## ZEAMMB73_Zm00001d032127, Peptidylprolyl isomerase, Zea mays

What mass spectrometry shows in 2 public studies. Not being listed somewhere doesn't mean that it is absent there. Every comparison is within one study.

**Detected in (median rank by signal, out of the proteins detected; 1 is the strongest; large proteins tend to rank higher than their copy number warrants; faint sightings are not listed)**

• leaf | rank 470 of 1700 (1 study)
• leaf (Zea mays with Bipolaris maydis) | rank 470 of 680 (1 study)

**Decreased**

• water stress vs well-watered — leaves of drought-sensitive popcorn inbred line L61 (Zea mays var. everta) — 1.8x (n=3)